Trypanosoma cruzi Tc00.1047053507925.40, pyridoxal kinase

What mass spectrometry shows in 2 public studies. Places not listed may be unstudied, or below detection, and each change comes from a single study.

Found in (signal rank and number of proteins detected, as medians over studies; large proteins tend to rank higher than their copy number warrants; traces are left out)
- cultured cells — #190 of 1900 (1 study)
- trypomastigotes — #290 of 3400 (1 study)
- amastigotes — #540 of 4700 (1 study)
- epimastigotes — #680 of 7500 (1 study)
- cultured cells — #460 of 1900 (1 study)